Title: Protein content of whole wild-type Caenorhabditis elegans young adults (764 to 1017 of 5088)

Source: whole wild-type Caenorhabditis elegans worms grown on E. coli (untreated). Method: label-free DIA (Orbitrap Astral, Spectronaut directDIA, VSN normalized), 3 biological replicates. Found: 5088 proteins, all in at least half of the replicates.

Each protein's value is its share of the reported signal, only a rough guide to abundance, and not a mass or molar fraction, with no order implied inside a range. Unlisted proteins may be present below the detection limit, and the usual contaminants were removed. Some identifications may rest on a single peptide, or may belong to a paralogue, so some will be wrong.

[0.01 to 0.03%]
Gene	Description
abce-1	ABC transporter, class E
abcf-3	ABC transporter domain-containing protein
AC3.5	Aminopeptidase-like protein AC3.5
acdh-9	Acyl CoA DeHydrogenase
acin-1	SAP domain-containing protein
acly-1	Probable ATP-citrate synthase
acs-19	Acetyl-coenzyme A synthetase
act-2	Actin-2
adr-1	A-to-I RNA editing regulator adr-1
ads-1	Alkyldihydroxyacetonephosphate synthase
adsl-1	Adenylosuccinate lyase
aipl-1	Anaphase-promoting complex subunit 4-like WD40 domain-containing protein
alh-3	10-formyltetrahydrofolate dehydrogenase
aly-3	Chromatin target of PRMT1 protein C-terminal domain-containing protein
ampd-1	AMP deaminase
app-1	Xaa-Pro aminopeptidase app-1
apy-1	Apyrase apy-1
aqp-7	Aquaporin-9
argn-1	Arginase
arp-1	Actin
art-1	Probable very-long-chain enoyl-CoA reductase art-1
asna-1	ATPase asna-1
atx-2	Ataxin-2 homolog
B0379.1	Uncharacterized protein
bckd-1b	3-methyl-2-oxobutanoate dehydrogenase (2-methylpropanoyl-transferring)
C02D5.4	Glutathione S-transferase omega
C05D11.1	Uncharacterized protein C05D11.1
C18H7.1	VWFA domain-containing protein
C24A3.2	Neuropeptide-like peptide 36
C24D10.6	CHCH domain-containing protein
C27H6.8	MYG1 protein C27H6.8
C28H8.3	Uncharacterized helicase C28H8.3
C34C12.8	GrpE protein homolog, mitochondrial
cand-1	Cullin-associated NEDD8-dissociated protein 1
cash-1	Striatin N-terminal domain-containing protein
cbd-1	Chitin-binding domain protein cbd-1
cct-6	T-complex protein 1 subunit zeta
CELE_D2030.2	ATP-dependent Clp protease ATP-binding subunit clpX-like, mitochondrial
CELE_E04F6.8	Cuticle protein
CELE_F21E9.2	CX domain-containing protein
CELE_F25H2.4	MPN domain-containing protein
CELE_F28B4.3	C-type LECtin
CELE_F32A11.1	Mitochondrial import inner membrane translocase subunit Tim21
CELE_F35D11.4	CYTH domain-containing protein
CELE_F39B2.3	Enoyl reductase (ER) domain-containing protein
CELE_F40A3.6	Uncharacterized protein
CELE_F44E7.4	Insulin-degrading enzyme
CELE_F46G10.1	BTB domain-containing protein
CELE_F48E8.3	FAD-dependent oxidoreductase 2 FAD binding domain-containing protein
CELE_K02E2.7	Cilia- and flagella-associated protein 251-like
CELE_K07A3.3	ATP-dependent Clp protease ATP-binding subunit clpX-like, mitochondrial
CELE_K09E2.3	DUF1513 domain-containing protein
CELE_R12E2.13	MIR domain-containing protein
CELE_T20D4.7	Thioredoxin domain-containing protein
CELE_T24H7.2	Hypoxia up-regulated protein 1
CELE_T28D6.6	GTP-binding protein 128up
CELE_Y39B6A.1	Histidine-rich glycoprotein-like
CELE_Y42H9AR.1	PDZ GRASP-type domain-containing protein
CELE_Y48G10A.1	S-formylglutathione hydrolase
CELE_Y71H2AM.11	Peptidase M20 dimerisation domain-containing protein
CELE_ZK856.7	Secreted protein
cey-1	CSD domain-containing protein
clu-1	Clustered mitochondria protein homolog
copa-1	Coatomer subunit alpha
copb-1	Coatomer subunit beta
copd-1	Probable coatomer subunit delta
cope-1	Coatomer subunit epsilon
copg-1	Probable coatomer subunit gamma
cox-4	Cytochrome c oxidase subunit 4
cpn-1	CPN-1
csc-1	Chromosome segregation and cytokinesis defective protein 1
cyc-1	Cytochrome c domain-containing protein
cyn-3	Peptidyl-prolyl cis-trans isomerase 3
cyn-6	Peptidyl-prolyl cis-trans isomerase 6
dbn-1	DreBriN 1/DreBriN-like (Where Drebrin is from Developmentally REgulated BRaIN protein) family homolog
dhs-14	DeHydrogenases, Short chain
did-2	Charged multivesicular body protein 1b
dlg-1	Disks large homolog 1
dnc-2	Probable dynactin subunit 2
dnc-3	DyNactin Complex component
dnj-12	DNaJ domain (Prokaryotic heat shock protein)
dod-19	IgGFc_binding domain-containing protein
dpt-1	Dipeptidyl peptidase 3
dpy-18	Prolyl 4-hydroxylase subunit alpha-1
ebp-2	Calponin homology domain-containing protein
egl-4	cGMP-dependent protein kinase egl-4
egrh-3	C2H2-type domain-containing protein
eif-2alpha	Eukaryotic translation initiation factor 2 subunit 1
eif-3.K	Eukaryotic translation initiation factor 3 subunit K
eps-8	SH3 domain-containing protein
erh-1	Enhancer of rudimentary homolog
erp-44.1	Thioredoxin domain-containing protein
F09B12.3	Putative phospholipase B-like 2
F09E5.3	Putative deoxyribose-phosphate aldolase
F13E6.1	Uncharacterized protein F13E6.1
F15G9.1	Uncharacterized protein F15G9.1
F25G6.8	Signal recognition particle 14 kDa protein
F26H9.5	Probable phosphoserine aminotransferase
F37A4.4	Ankyrin repeat-containing protein F37A4.4
F37F2.2	Probable signal recognition particle 19 kDa protein
F37H8.5	GILT-like protein F37H8.5
F38B2.4	Adenylate kinase isoenzyme 1
F54D5.7	Probable glutaryl-CoA dehydrogenase, mitochondrial
fars-1	phenylalanine--tRNA ligase
fars-3	Phenylalanine--tRNA ligase beta subunit
fkb-5	peptidylprolyl isomerase
gas-1	Probable NADH dehydrogenase [ubiquinone] iron-sulfur protein 2, mitochondrial
gcst-1	Aminomethyltransferase
gfi-1	ET module
gmap-1	GM2 Activator Protein family member
got-1.2	Aspartate aminotransferase, cytoplasmic
gpdh-3	Probable glycerol-3-phosphate dehydrogenase, mitochondrial
gspd-1	Glucose-6-phosphate 1-dehydrogenase
gst-18	Glutathione S-transferase
gyf-1	GYF domain-containing protein gyf-1
haao-1	3-hydroxyanthranilate 3,4-dioxygenase
hgo-1	Homogentisate 1,2-dioxygenase
hmg-11	HMG
hpo-19	NADH-cytochrome b5 reductase
hrpf-1	RRM domain-containing protein
hrpu-2	RRM domain-containing protein
hsp-75	Histidine kinase/HSP90-like ATPase domain-containing protein
hsr-9	Protein hsr-9
idhb-1	Probable isocitrate dehydrogenase [NAD] subunit beta, mitochondrial
idhg-1	Isocitrate dehydrogenase
iff-1	Eukaryotic translation initiation factor 5A-1
iffb-1	Eukaryotic translation initiation factor 5B
ifg-1	MIF4G domain-containing protein
ifp-1	Intermediate filament protein ifp-1
ile-1	ERGIC-53-like protein
ima-3	Importin subunit alpha-3
K12H4.7	Putative serine protease K12H4.7
kin-10	Casein kinase II subunit beta
kin-2	cAMP-dependent protein kinase regulatory subunit
kin-3	Casein kinase II subunit alpha
kynu-1	Kynureninase
lam-1	Laminin subunit beta-1
lam-2	Laminin-like protein lam-2
lars-1	Leucine--tRNA ligase
lbp-3	Fatty acid-binding protein homolog 3
lec-10	Galectin
lonp-1	Lon protease homolog, mitochondrial
lpd-9	LiPid Depleted
lro-1	Lysosome-Related Organelle protein
lsm-4	Probable U6 snRNA-associated Sm-like protein LSm4
lys-1	Lysozyme-like protein 1
map-2	Methionine aminopeptidase 2
marb-1	Isochorismatase domain-containing protein 1
mce-1	Mitochondrial methylmalonyl-CoA epimerase
mcm-2	DNA replication licensing factor MCM2
mcm-5	DNA replication licensing factor mcm-5
mlc-2	Myosin regulatory light chain 2
mmcm-1	Probable methylmalonyl-CoA mutase, mitochondrial
mrpl-41	Large ribosomal subunit protein mL41
mrps-23	Small ribosomal subunit protein mS23
mrps-26	Small ribosomal subunit protein mS26
mrps-28	Mitochondrial Ribosomal Protein, Small
mtch-1	Mitochondrial carrier
mtrr-1	Methionine synthase reductase
mtss-1	Single-stranded DNA-binding protein, mitochondrial
ncbp-2	Nuclear cap-binding protein subunit 2
ncs-2	Neuronal calcium sensor 2
ndub-3	NADH dehydrogenase [ubiquinone] 1 beta subcomplex subunit 3
ndub-6	NADH dehydrogenase [ubiquinone] 1 beta subcomplex subunit 6
ndub-7	NADH dehydrogenase [ubiquinone] 1 beta subcomplex subunit 7
ndub-8	NADH dehydrogenase [ubiquinone] 1 beta subcomplex subunit 8, mitochondrial
nduf-2.2	Complex I-49kD
nduf-5	NADH dehydrogenase [ubiquinone] iron-sulfur protein 5
nduf-6	Probable NADH dehydrogenase [ubiquinone] iron-sulfur protein 6, mitochondrial
nmt-1	Probable glycylpeptide N-tetradecanoyltransferase
nmy-2	Myosin-11
npp-10	Nuclear pore complex protein Nup98-Nup96
npp-16	Nuclear pore complex protein npp-16
npp-7	RanBP2-type domain-containing protein
nra-4	Nicotinic receptor-associated protein 4
nsph-3.2	Nematode Specific Peptide family
nsun-1	26S rRNA (cytosine-C(5))-methyltransferase nsun-1
nsun-2	tRNA (cytosine(34)-C(5))-methyltransferase
ntfc-1	Cytosolic purine 5'-nucleotidase
nucl-1	Nucleolin homolog 1
pas-2	Proteasome subunit alpha type-2
pat-4	Integrin-linked protein kinase homolog pat-4
pat-6	Paralyzed arrest at two-fold protein 6
pbs-6	Proteasome subunit beta type-1
pcyt-2.1	ethanolamine-phosphate cytidylyltransferase
pfd-5	Probable prefoldin subunit 5
pfk-1.1	ATP-dependent 6-phosphofructokinase 1
pfn-2	Profilin-2
pgam-5	Serine/threonine-protein phosphatase Pgam5, mitochondrial
pinn-1	Peptidyl-prolyl cis-trans isomerase
pod-2	Acetyl-CoA carboxylase
ppm-1.G	Protein phosphatase ppm-1.G
prdx-6	Thioredoxin domain-containing protein
rab-1	RAB family
rab-7	Ras-related protein Rab-7a
rars-1	Probable arginine--tRNA ligase, cytoplasmic
rbm-3.1	RRM domain-containing protein
ret-1	Reticulon-like protein
rnp-7	U1 small nuclear ribonucleoprotein 70 kDa
rop-1	RNA-binding protein RO60
rpl-27a	Large ribosomal subunit protein uL15
rpl-28	Large ribosomal subunit protein eL28
rpl-37A	Large ribosomal subunit protein eL43
rplp-2.2	Large ribosomal subunit protein P2
rpn-13	Proteasomal ubiquitin receptor ADRM1 homolog
rpn-5	PCI domain-containing protein
rpn-7	26S proteasome non-ATPase regulatory subunit 6
rps-12	Small ribosomal subunit protein eS12
rpt-4	Probable 26S proteasome regulatory subunit 10B
ruvb-2	RuvB-like 2
sar-1	Small COPII coat GTPase SAR1
sds-22	Protein phosphatase 1 regulatory subunit SDS22 homolog
sdz-16	F-box domain-containing protein
sec-11	Signal peptidase complex catalytic subunit SEC11
snap-29	Soluble NSF attachment protein 29
spdl-1	Spindly-like protein spdl-1
spg-7	AFG3-like protein spg-7
spig-20	Neuropeptide-Like Protein
srlf-7	SXP/RAL-2 family protein Ani s 5-like cation-binding domain-containing protein
srpa-68	Signal recognition particle subunit SRP68
ssp-16	Sperm-specific class P protein 16
sup-36	SUPpressor
sur-5	Acetoacetyl-CoA synthetase
swsn-1	SWI/SNF complex subunit SMARCC2
T24H10.1	Putative transcription elongation factor S-II
T25B9.9	6-phosphogluconate dehydrogenase, decarboxylating
T28D9.1	Uncharacterized protein T28D9.1
tbca-1	Tubulin-specific chaperone A
tbh-1	Tyramine beta-hydroxylase
tcer-1	WW domain-containing protein
tln-1	FERM domain-containing protein
tnc-2	Troponin C, isoform 2
trap-1	Translocon-associated protein subunit alpha
ttr-17	Transthyretin-like family protein
ttr-2	Transthyretin-like protein 2
txdc-12.1	Thioredoxin domain-containing protein
uaf-1	Splicing factor U2AF 65 kDa subunit
ucr-11	Cytochrome b-c1 complex subunit 10
unc-108	Ras-related protein Rab-2
unc-116	Kinesin heavy chain
unc-44	AO66 ankyrin
usp-5	Ubiquitin carboxyl-terminal hydrolase
vha-19	V-type proton ATPase subunit S1
vpr-1	Major sperm protein
vps-32.1	Charged multivesicular body protein 4b
W03F9.1	Zinc finger protein ZPR1 homolog
wago-1	Argonaute protein wago-1
Y37D8A.2	Putative phospholipase B-like 1
Y45F10C.4	UPF0375 protein Y45F10C.4
Y45G12B.3	L-2-hydroxyglutarate dehydrogenase, mitochondrial
Y54F10AM.8	Putative phospholipase B-like 3
Y57G11C.3	Putative 6-phosphogluconolactonase
ZC373.5	Probable methylthioribulose-1-phosphate dehydratase
ztf-7	Zinc finger protein ztf-7